Escherichia coli exuR (Exu regulon transcriptional regulator)

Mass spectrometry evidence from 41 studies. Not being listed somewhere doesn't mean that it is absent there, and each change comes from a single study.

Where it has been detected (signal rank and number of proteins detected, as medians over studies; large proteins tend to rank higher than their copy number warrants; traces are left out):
cultured cells (Escherichia coli with Escherichia virus T7) — #810 of 2700 (1 study)
cultured cells — #1100 of 2100 (33 studies, middle half 930 to 1200)
biofilm — #1300 of 2100 (2 studies, 1100 to 1400)
cultured cells (Escherichia coli with Escherichia phage hildybeyeler) — #1500 of 2400 (1 study)

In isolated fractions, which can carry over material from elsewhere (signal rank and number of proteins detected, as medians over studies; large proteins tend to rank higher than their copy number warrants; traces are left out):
cultured cells, membrane vesicles, gradient fraction 8 — #570 of 2000 (1 study)

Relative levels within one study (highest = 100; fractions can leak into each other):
fractions of cultured cells: membrane vesicles, gradient fraction 8 100, membrane vesicles 94, membrane vesicles, gradient fraction 7 84, membranes 73, down to membrane vesicles, gradient fraction 3 29

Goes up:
periplasmic hGH production (Hbp signal peptide) vs empty vector [Escherichia coli W3110 Δrha cells carrying a rhamnose-inducible expression vector, grown in LB]: 1.7× (n=3)
periplasmic hGH production (PhoA signal peptide) vs empty vector [Escherichia coli W3110 Δrha cells carrying a rhamnose-inducible expression vector, grown in LB]: 1.7× (n=3)
90 min outgrowth vs stationary phase (0 min) [Escherichia coli K-12 cells growing in LB]: 6.8× (n=2)
glucose plus casamino acids vs glucose only, strain LY177 [Escherichia coli cells grown in M9 minimal medium]: 2.2× (n=3)

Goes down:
editing-deficient IleRS vs wild-type IleRS, both with clpB deletion and norvaline added [Escherichia coli K-12 cells]: 1.7× (n=4)
norvaline added vs no addition, editing-deficient IleRS with clpB deletion [Escherichia coli K-12 cells]: 1.6× (n=4)
hfq deletion vs wild type [Escherichia coli K-12 MG1655 cells grown in Gutnick minimal medium and nitrogen-starved for 24 h]: 1.4× (n=3)

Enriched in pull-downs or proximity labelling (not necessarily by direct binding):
DXPS pull-down vs blank control [pull-downs from Escherichia coli MG1655 lysate with His-tag immobilized DXPS]: 2.9× (n=3, technical repeats)